Sterile alpha motif (SAM) domain-containing protein (At5g23680) in Arabidopsis thaliana

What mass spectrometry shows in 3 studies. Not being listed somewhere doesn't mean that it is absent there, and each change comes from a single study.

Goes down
nitrogen starvation vs control with nitrogen, in atg5 knockout — Arabidopsis thaliana plants — 2.1× (n=4)

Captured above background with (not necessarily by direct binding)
histone H2B-TurboID pull-down vs nuclear TurboID-YFP control — biotin-labelled streptavidin pull-downs from transgenic Arabidopsis thaliana seedlings expressing nuclear TurboID-YFP — 4.3× (n=3)
CHR4 pull-down vs YFP alone — GFP-trap pull-downs from nuclei of Arabidopsis thaliana shoot tissue — quantified only in CHR4 bait (n=3)